**VTN (SMB domain-containing protein) in Cavia porcellus [H0V077]**

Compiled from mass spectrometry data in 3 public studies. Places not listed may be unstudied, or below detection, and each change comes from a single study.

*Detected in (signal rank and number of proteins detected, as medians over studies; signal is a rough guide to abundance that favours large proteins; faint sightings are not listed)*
- sclera: #1100 of 6100 (1 study)
- choroid: #1300 of 6700 (1 study)
- cochlea: #610 of 1300 (1 study)

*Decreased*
- aortic constriction plus isoproterenol heart failure vs sham control, in left ventricle free wall of guinea pig hearts: 1.3x (n=4)